Title: Mindy2 Ubiquitin carboxyl-terminal hydrolase in Rattus norvegicus

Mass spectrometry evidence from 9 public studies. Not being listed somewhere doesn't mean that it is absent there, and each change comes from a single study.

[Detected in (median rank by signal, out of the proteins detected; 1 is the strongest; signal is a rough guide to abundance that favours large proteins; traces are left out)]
cerebellum molecular layer: rank 1100 of 5100 (1 study)
cerebellar white matter: rank 1300 of 4900 (1 study)
spinal cord: rank 2400 of 7100 (1 study)
heart: rank 3000 of 6700 (1 study)
hippocampus: rank 3700 of 8500 (2 studies, 3600 to 3700)
trigeminal ganglion: rank 3000 of 4800 (1 study)
medial amygdala: rank 3000 of 4500 (1 study)
cultured neuronal cells: rank 3800 of 6300 (1 study)
frontal cortex: rank 3400 of 4800 (1 study)